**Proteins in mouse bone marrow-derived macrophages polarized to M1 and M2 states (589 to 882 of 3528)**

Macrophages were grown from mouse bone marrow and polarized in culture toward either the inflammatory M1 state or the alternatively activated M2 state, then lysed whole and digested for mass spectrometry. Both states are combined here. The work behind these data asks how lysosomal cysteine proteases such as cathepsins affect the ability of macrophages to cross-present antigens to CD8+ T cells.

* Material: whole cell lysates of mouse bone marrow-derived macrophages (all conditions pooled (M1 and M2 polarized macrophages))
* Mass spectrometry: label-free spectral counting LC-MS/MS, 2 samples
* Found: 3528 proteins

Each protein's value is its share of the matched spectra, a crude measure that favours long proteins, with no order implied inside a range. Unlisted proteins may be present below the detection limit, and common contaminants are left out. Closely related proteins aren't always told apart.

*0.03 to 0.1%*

| gene | protein |
| --- | --- |
| Abce1 | ATP-binding cassette sub-family E member 1 |
| Abhd12 | Lysophosphatidylserine lipase ABHD12 |
| Abi1 | Abl interactor 1 |
| Abr | Active breakpoint cluster region-related protein |
| Acaa2 | 3-ketoacyl-CoA thiolase, mitochondrial |
| Acaca | Acetyl-CoA carboxylase 1 |
| Acadm | Medium-chain specific acyl-CoA dehydrogenase, mitochondrial |
| Acin1 | Apoptotic chromatin condensation inducer in the nucleus |
| Acot9 | Acyl-coenzyme A thioesterase 9, mitochondrial |
| Acox3 | Peroxisomal acyl-coenzyme A oxidase 3 |
| Adh5 | Alcohol dehydrogenase class-3 |
| Adsl | Adenylosuccinate lyase |
| Ahcy | Adenosylhomocysteinase |
| Ahcyl2 | Putative adenosylhomocysteinase 3 |
| Aifm1 | Apoptosis-inducing factor 1, mitochondrial |
| Aimp1 | Aminoacyl tRNA synthase complex-interacting multifunctional protein 1 |
| Ak2 | Adenylate kinase 2, mitochondrial |
| Akr1b8 | Aldose reductase-related protein 2 |
| Aldoc | Fructose-bisphosphate aldolase C |
| Amdhd2 | N-acetylglucosamine-6-phosphate deacetylase |
| Anxa11 | Annexin A11 |
| Ap1b1 | AP-1 complex subunit beta-1 |
| Ap1g1 | AP-1 complex subunit gamma-1 |
| Apeh | Acylamino-acid-releasing enzyme |
| Apex1 | DNA repair nuclease/redox regulator APEX1 |
| Arap1 | Arf-GAP with Rho-GAP domain, ANK repeat and PH domain-containing protein 1 |
| Arf6 | ADP-ribosylation factor 6 |
| Arhgef2 | Rho guanine nucleotide exchange factor 2 |
| Arpc3 | Actin-related protein 2/3 complex subunit 3 |
| Asns | Asparagine synthetase [glutamine-hydrolyzing] |
| Atg7 | Ubiquitin-like modifier-activating enzyme ATG7 |
| Atp5f1c | ATP synthase F(1) complex subunit gamma, mitochondrial |
| Atp5pb | ATP synthase peripheral stalk subunit b, mitochondrial |
| Atp5pd | ATP synthase peripheral stalk subunit d, mitochondrial |
| Atp5po | ATP synthase peripheral stalk subunit OSCP, mitochondrial |
| Atp6v1e1 | V-type proton ATPase subunit E 1 |
| Atp6v1g1 | V-type proton ATPase subunit G 1 |
| Bax | Apoptosis regulator BAX |
| Bcap31 | B-cell receptor-associated protein 31 |
| Blmh | Bleomycin hydrolase |
| Cacybp | Calcyclin-binding protein |
| Capn1 | Calpain-1 catalytic subunit |
| Caprin1 | Caprin-1 |
| Casp1 | Caspase-1 |
| Casp8 | Caspase-8 |
| Ccdc22 | Coiled-coil domain-containing protein 22 |
| Cd36 | Platelet glycoprotein 4 |
| Cd84 | SLAM family member 5 |
| Cdc5l | Cell division cycle 5-like protein |
| Clip1 | CAP-Gly domain-containing linker protein 1 |
| Colgalt1 | Procollagen galactosyltransferase 1 |
| Cops4 | COP9 signalosome complex subunit 4 |
| Coro1b | Coronin-1B |
| Cpne3 | Copine-3 |
| Csde1 | Cold shock domain-containing protein E1 |
| Ctsc | Dipeptidyl peptidase 1 |
| Cyb5r3 | NADH-cytochrome b5 reductase 3 |
| Cycs | Cytochrome c, somatic |
| Ddx17 | Probable ATP-dependent RNA helicase DDX17 |
| Ddx19a | ATP-dependent RNA helicase DDX19A |
| Ddx21 | Nucleolar RNA helicase 2 |
| Ddx46 | Probable ATP-dependent RNA helicase DDX46 |
| Dhrs1 | Dehydrogenase/reductase SDR family member 1 |
| Dlat | Dihydrolipoyllysine-residue acetyltransferase component of pyruvate dehydrogenase complex, mitochondrial |
| Dld | Dihydrolipoyl dehydrogenase, mitochondrial |
| Dlst | Dihydrolipoyllysine-residue succinyltransferase component of 2-oxoglutarate dehydrogenase complex, mitochondrial |
| Dnajb11 | DnaJ homolog subfamily B member 11 |
| Dnajc13 | DnaJ heat shock protein family (Hsp40) member C13 |
| Dnajc3 | DnaJ homolog subfamily C member 3 |
| Dnm1l | Dynamin-1-like protein |
| Dstn | Destrin |
| Eif2s2 | Eukaryotic translation initiation factor 2 subunit 2 |
| Eif3d | Eukaryotic translation initiation factor 3 subunit D |
| Eif3e | Eukaryotic translation initiation factor 3 subunit E |
| Eif3h | Eukaryotic translation initiation factor 3 subunit H |
| Eif3i | Eukaryotic translation initiation factor 3 subunit I |
| Eif4a3 | Eukaryotic initiation factor 4A-III |
| Eif5b | Eukaryotic translation initiation factor 5B |
| Erp44 | Endoplasmic reticulum resident protein 44 |
| Farsa | Phenylalanine--tRNA ligase alpha subunit |
| Farsb | Phenylalanine--tRNA ligase beta subunit |
| Fbl | rRNA 2'-O-methyltransferase fibrillarin |
| Fh | Fumarate hydratase, mitochondrial |
| Fkbp15 | FK506-binding protein 15 |
| Fkbp4 | Peptidyl-prolyl cis-trans isomerase FKBP4 |
| Fnbp1 | Formin-binding protein 1 |
| Fndc3a | Fibronectin type-III domain-containing protein 3A |
| Fubp1 | Far upstream element-binding protein 1 |
| Fus | RNA-binding protein FUS |
| Fyb1 | FYN-binding protein 1 |
| G3bp1 | Ras GTPase-activating protein-binding protein 1 |
| Galns | N-acetylgalactosamine-6-sulfatase |
| Gbp5 | Guanylate-binding protein 5 |
| Gfpt1 | Glutamine--fructose-6-phosphate aminotransferase [isomerizing] 1 |
| Gk | Glycerol kinase |
| Gla | Alpha-galactosidase A |
| Gmps | GMP synthase [glutamine-hydrolyzing] |
| Gns | N-acetylglucosamine-6-sulfatase |
| Golga3 | Golgin subfamily A member 3 |
| Golgb1 | Golgb1 protein |
| Got1 | Aspartate aminotransferase, cytoplasmic |
| Gspt1 | Eukaryotic peptide chain release factor GTP-binding subunit ERF3A |
| H2-K1 | H-2 class I histocompatibility antigen, K-B alpha chain |
| H3-3a | Histone H3.3 |
| Hars1 | Histidine--tRNA ligase, cytoplasmic |
| Hcfc1 | Host cell factor 1 |
| Hexb | Beta-hexosaminidase subunit beta |
| Hint1 | Adenosine 5'-monophosphoramidase HINT1 |
| Hmgb2 | High mobility group protein B2 |
| Hp1bp3 | Heterochromatin protein 1-binding protein 3 |
| Hprt1 | Hypoxanthine-guanine phosphoribosyltransferase |
| Hsd17b11 | Estradiol 17-beta-dehydrogenase 11 |
| Hspa1b | Heat shock 70 kDa protein 1B |
| Ifi211 | Interferon-activable protein 211 |
| Ifih1 | Interferon-induced helicase C domain-containing protein 1 |
| Ifit1 | Antiviral innate immune response effector IFIT1 |
| Ilk | Scaffold protein ILK |
| Iqgap2 | Ras GTPase-activating-like protein IQGAP2 |
| Itsn2 | Intersectin-2 |
| Kars1 | Lysine--tRNA ligase |
| Lamp2 | Lysosome-associated membrane glycoprotein 2 |
| Larp1 | La-related protein 1 |
| Lima1 | LIM domain and actin-binding protein 1 |
| Lmnb2 | Lamin-B2 |
| Lnpep | Leucyl-cystinyl aminopeptidase |
| Lonp1 | Lon protease homolog, mitochondrial |
| Lpxn | Leupaxin |
| Lrrc59 | Leucine-rich repeat-containing protein 59 |
| Ly9 | T-lymphocyte surface antigen Ly-9 |
| Lyn | Tyrosine-protein kinase Lyn |
| Lyz2 | Lysozyme C-2 |
| Macroh2a1 | Core histone macro-H2A.1 |
| Man2b2 | Epididymis-specific alpha-mannosidase |
| Map2k1 | Dual specificity mitogen-activated protein kinase kinase 1 |
| Mapk3 | Mitogen-activated protein kinase 3 |
| Mapre1 | Microtubule-associated protein RP/EB family member 1 |
| Marcks | Myristoylated alanine-rich C-kinase substrate |
| Mcm3 | DNA replication licensing factor MCM3 |
| Mcm4 | DNA replication licensing factor MCM4 |
| Mcm6 | DNA replication licensing factor MCM6 |
| Mcm7 | DNA replication licensing factor MCM7 |
| Mdh1 | Malate dehydrogenase, cytoplasmic |
| Me2 | NAD-dependent malic enzyme, mitochondrial |
| Mgl2 | Macrophage galactose N-acetyl-galactosamine specific lectin 2 |
| Mmp12 | Macrophage metalloelastase |
| Mtap | S-methyl-5'-thioadenosine phosphorylase |
| Mtrex | Exosome RNA helicase MTR4 |
| Mybbp1a | Myb-binding protein 1A |
| Myl12b | Myosin regulatory light chain 12B |
| Myo1f | Unconventional myosin-If |
| Naa15 | N-alpha-acetyltransferase 15, NatA auxiliary subunit |
| Naca | Nascent polypeptide-associated complex subunit alpha |
| Naga | Alpha-N-acetylgalactosaminidase |
| Nans | N-acetylneuraminate-9-phosphate synthase |
| Nap1l1 | Nucleosome assembly protein 1-like 1 |
| Nap1l4 | Nucleosome assembly protein 1-like 4 |
| Ncf4 | Neutrophil cytosol factor 4 |
| Nherf1 | Na(+)/H(+) exchange regulatory cofactor NHE-RF1 |
| Nme2 | Nucleoside diphosphate kinase B |
| Nmt1 | Glycylpeptide N-tetradecanoyltransferase 1 |
| Nsun2 | RNA cytosine C(5)-methyltransferase NSUN2 |
| Nub1 | NEDD8 ultimate buster 1 |
| Nucb2 | Nucleobindin-2 |
| Nudc | Nuclear migration protein nudC |
| Nup93 | Nuclear pore complex protein Nup93 |
| Oas3 | 2'-5'-oligoadenylate synthase 3 |
| Ogfr | Opioid growth factor receptor |
| Opa1 | Dynamin-like GTPase OPA1, mitochondrial |
| Parp1 | Poly [ADP-ribose] polymerase 1 |
| Pcca | Propionyl-CoA carboxylase alpha chain, mitochondrial |
| Pcyox1 | Prenylcysteine oxidase 1 |
| Pdhb | Pyruvate dehydrogenase E1 component subunit beta, mitochondrial |
| Pebp1 | Phosphatidylethanolamine-binding protein 1 |
| Pgls | 6-phosphogluconolactonase |
| Pgm1 | Phosphoglucomutase-1 |
| Phb1 | Prohibitin 1 |
| Phgdh | D-3-phosphoglycerate dehydrogenase |
| Pitrm1 | Presequence protease, mitochondrial |
| Pmpca | Mitochondrial-processing peptidase subunit alpha |
| Ppp1r18 | Phostensin |
| Ppp1r7 | Protein phosphatase 1 regulatory subunit 7 |
| Ppp2r2a | Serine/threonine-protein phosphatase 2A 55 kDa regulatory subunit B alpha isoform |
| Prex1 | Phosphatidylinositol 3,4,5-trisphosphate-dependent Rac exchanger 1 protein |
| Prkcsh | Glucosidase 2 subunit beta |
| Prpf19 | Pre-mRNA-processing factor 19 |
| Psat1 | Phosphoserine aminotransferase |
| Psma4 | Proteasome subunit alpha type-4 |
| Psmb3 | Proteasome subunit beta type-3 |
| Psmb4 | Proteasome subunit beta type-4 |
| Psmd5 | 26S proteasome non-ATPase regulatory subunit 5 |
| Psmd7 | 26S proteasome non-ATPase regulatory subunit 7 |
| Ptgr1 | Prostaglandin reductase 1 |
| Puf60 | Poly(U)-binding-splicing factor PUF60 |
| Pygl | Glycogen phosphorylase, liver form |
| Qdpr | Dihydropteridine reductase |
| Rab11fip5 | Rab11 family-interacting protein 5 |
| Rab3il1 | Guanine nucleotide exchange factor for Rab-3A |
| Rab8a | Ras-related protein Rab-8A |
| Rac1 | Ras-related C3 botulinum toxin substrate 1 |
| Rad23b | UV excision repair protein RAD23 homolog B |
| Raly | RNA-binding protein Raly |
| Rbmxl1 | RNA binding motif protein, X-linked-like-1 |
| Rcc2 | Protein RCC2 |
| Rigi | Antiviral innate immune response receptor RIG-I |
| Rpl11 | Large ribosomal subunit protein uL5 |
| Rpl12 | Large ribosomal subunit protein uL11 |
| Rpl13 | Large ribosomal subunit protein eL13 |
| Rpl15 | Large ribosomal subunit protein eL15 |
| Rpl17 | Large ribosomal subunit protein uL22 |
| Rpl23a | Large ribosomal subunit protein uL23 |
| Rpl30 | Large ribosomal subunit protein eL30 |
| Rpl6 | Large ribosomal subunit protein eL6 |
| Rpl9 | Large ribosomal subunit protein uL6 |
| Rps10 | Small ribosomal subunit protein eS10 |
| Rps11 | Small ribosomal subunit protein uS17 |
| Rps14 | Small ribosomal subunit protein uS11 |
| Rps15a | Small ribosomal subunit protein uS8 |
| Rps18 | Small ribosomal subunit protein uS13 |
| Rps6 | Small ribosomal subunit protein eS6 |
| Rragc | Ras-related GTP-binding protein C |
| Rtcb | RNA-splicing ligase RtcB homolog |
| Ruvbl1 | RuvB-like 1 |
| Ruvbl2 | RuvB-like 2 |
| S100a10 | Protein S100-A10 |
| S100a4 | Protein S100-A4 |
| Scfd1 | Sec1 family domain-containing protein 1 |
| Scpep1 | Retinoid-inducible serine carboxypeptidase |
| Sec24b | SEC24 homolog B, COPII coat complex component |
| Sec24c | SEC24 homolog C, COPII coat complex component |
| Septin11 | Septin-11 |
| Sf1 | Splicing factor 1 |
| Sf3a3 | Splicing factor 3A subunit 3 |
| Sh3pxd2b | SH3 and PX domain-containing protein 2B |
| Shtn1 | Shootin-1 |
| Sirpa | Tyrosine-protein phosphatase non-receptor type substrate 1 |
| Slc25a11 | Mitochondrial 2-oxoglutarate/malate carrier protein |
| Slc25a13 | Electrogenic aspartate/glutamate antiporter SLC25A13, mitochondrial |
| Smarca5 | SWI/SNF-related matrix-associated actin-dependent regulator of chromatin subfamily A member 5 |
| Smarcc2 | SWI/SNF complex subunit SMARCC2 |
| Snap23 | Synaptosomal-associated protein 23 |
| Snx1 | Sorting nexin-1 |
| Snx3 | Sorting nexin-3 |
| Sod1 | Superoxide dismutase [Cu-Zn] |
| Sord | Sorbitol dehydrogenase |
| Spag9 | C-Jun-amino-terminal kinase-interacting protein 4 |
| Spr | Sepiapterin reductase |
| Sqstm1 | Sequestosome-1 |
| Srp68 | Signal recognition particle subunit SRP68 |
| Stk4 | Serine/threonine-protein kinase 4 |
| Stmn1 | Stathmin |
| Stom | Stomatin |
| Strap | Serine-threonine kinase receptor-associated protein |
| Stt3a | Dolichyl-diphosphooligosaccharide--protein glycosyltransferase subunit STT3A |
| Stxbp3 | Syntaxin-binding protein 3 |
| Sugt1 | Protein SGT1 homolog |
| Supt16h | FACT complex subunit SPT16 |
| Synj1 | Synaptojanin-1 |
| Taok3 | Serine/threonine-protein kinase TAO3 |
| Tapbp | Tapasin |
| Tardbp | TAR DNA-binding protein 43 |
| Tes | Testin |
| Themis2 | Protein THEMIS2 |
| Thrap3 | Thyroid hormone receptor-associated protein 3 |
| Tmed9 | Transmembrane emp24 domain-containing protein 9 |
| Tmem43 | Transmembrane protein 43 |
| Tmod3 | Tropomodulin-3 |
| Tmsb10 | Thymosin beta-10 |
| Tnpo1 | Transportin-1 |
| Tns3 | Tensin-3 |
| Tom1 | Target of Myb1 membrane trafficking protein |
| Tomm34 | Mitochondrial import receptor subunit TOM34 |
| Tor1aip1 | Torsin-1A-interacting protein 1 |
| Tpd52 | Tumor protein D52 |
| Tpp1 | Tripeptidyl-peptidase 1 |
| Trap1 | Heat shock protein 75 kDa, mitochondrial |
| Trim25 | E3 ubiquitin/ISG15 ligase TRIM25 |
| Twf1 | Twinfilin-1 |
| Txndc5 | Thioredoxin domain-containing protein 5 |
| U2af2 | Splicing factor U2AF 65 kDa subunit |
| Ubqln1 | Ubiquilin-1 |
| Ugdh | UDP-glucose 6-dehydrogenase |
| Ugp2 | UTP--glucose-1-phosphate uridylyltransferase |
| Ugt1a7 | UDP-glucuronosyltransferase 1A7 |
| Uqcrc1 | Cytochrome b-c1 complex subunit 1, mitochondrial |
| Uqcrc2 | Cytochrome b-c1 complex subunit 2, mitochondrial |
| Usp4 | Ubiquitin carboxyl-terminal hydrolase 4 |
| Vasp | Vasodilator-stimulated phosphoprotein |
| Vav1 | Proto-oncogene vav |
| Vps26a | Vacuolar protein sorting-associated protein 26A |
| Washc2 | WASH complex subunit 2 |
| Wipf1 | WAS/WASL-interacting protein family member 1 |
| Xpnpep1 | Xaa-Pro aminopeptidase 1 |
| Yars1 | Tyrosine--tRNA ligase, cytoplasmic |
| Ywhaq | 14-3-3 protein theta |